## At5g47790, Protein phosphatase 1 regulatory inhibitor subunit PPP1R8 homolog in Arabidopsis thaliana

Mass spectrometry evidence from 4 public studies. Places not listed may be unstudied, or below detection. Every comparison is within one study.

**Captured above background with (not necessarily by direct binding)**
  streptavidin pull-downs from biotin-treated 7-day-old Arabidopsis thaliana seedlings; GBPL3-TurboID-3HA pull-down vs wild-type control pull-down: quantified only in GBPL3 bait (n=2)
  streptavidin pull-downs from 10-day-old Arabidopsis thaliana seedlings; ACINUS-TurboID vs TurboID-YFP control: 7.2x (n=3)
  streptavidin pull-downs from one-week-old Arabidopsis thaliana seedlings; CRWN3-TurboID pull-down vs wild-type control: quantified only in CRWN3 bait (n=3)
  streptavidin pull-downs from biotin-treated Arabidopsis thaliana seedlings expressing TurboID fusions; RSB-TurboID pull-down vs YFP-TurboID control: 4.7x (n=3)